Mbnl1, Muscleblind-like splicing regulator 1, Rattus norvegicus [A0A0G2JX72]

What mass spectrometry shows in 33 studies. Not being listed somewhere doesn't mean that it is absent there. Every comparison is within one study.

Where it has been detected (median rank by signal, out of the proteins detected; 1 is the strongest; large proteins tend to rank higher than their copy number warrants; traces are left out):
- ovary [rank 270 of 2400 (1 study)]
- atrial cardiomyocytes [rank 1000 of 4400 (1 study)]
- lung [rank 1700 of 7600 (2 studies, 960 to 2500)]
- PC12 cells [rank 1300 of 3900 (1 study)]
- cardiomyocytes [rank 1300 of 4000 (1 study)]
- heart [rank 1400 of 4400 (5 studies, 720 to 2700)]
- left atrium [rank 1600 of 5600 (1 study)]
- right atrium [rank 1700 of 5700 (1 study)]
- neurointermediate lobe of pituitary [rank 1900 of 7000 (1 study)]
- right ventricle [rank 1600 of 5300 (1 study)]
- astrocytes [rank 1400 of 3700 (1 study)]
- left ventricle [rank 1700 of 5400 (1 study)]
- heart left ventricle [rank 1500 of 3900 (1 study)]
- RCS cells [rank 1500 of 3400 (1 study)]
- submandibular gland [rank 1800 of 4700 (1 study)]
- trigeminal ganglion [rank 1900 of 4800 (1 study)]
- bone marrow mesenchymal stromal cells [rank 2500 of 7300 (1 study)]
- hippocampus [rank 2400 of 6800 (2 studies, 2300 to 2600)]
- R28 cells [rank 2000 of 4200 (1 study)]
- liver [rank 1900 of 3700 (5 studies, 1300 to 2600)]
- cardiomyocyte-neuron co-culture [rank 1600 of 2500 (1 study)]
- skeletal muscle [rank 2000 of 3400 (1 study)]
- kidney [rank 3000 of 7300 (3 studies, 2000 to 3100)]
- frontal cortex [rank 3100 of 6700 (1 study)]
- spinal cord [rank 3100 of 6700 (2 studies, 3000 to 3200)]
- INS-1E cells [rank 4700 of 10000 (1 study)]

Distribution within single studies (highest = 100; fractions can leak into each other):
- skeletal muscle 100, lung 84, kidney 60, testis 18
- fractions of INS-1E cells: nucleus 100, membranes 57, whole 56, cytoplasm 27

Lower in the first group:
- angiotumoroids of primary rat breast tumor cells co-cultured with adipose-derived microvascular fragments in low-attachment culture vs spheroids of rat adipose-derived microvascular fragments grown in low-attachment culture; angiotumoroid (tumor cells plus microvascular fragments) vs microvascular fragment spheroid: 1.7x (n=4)

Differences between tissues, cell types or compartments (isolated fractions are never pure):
- Rattus norvegicus INS-1E cells; cytoplasm vs total lysate: 2.6x lower (n=3)
- Rattus norvegicus INS-1E cells; nucleus vs total lysate: 1.7x higher (n=3)
- Rattus norvegicus; leg muscle vs kidney: 1.8x higher (n=4)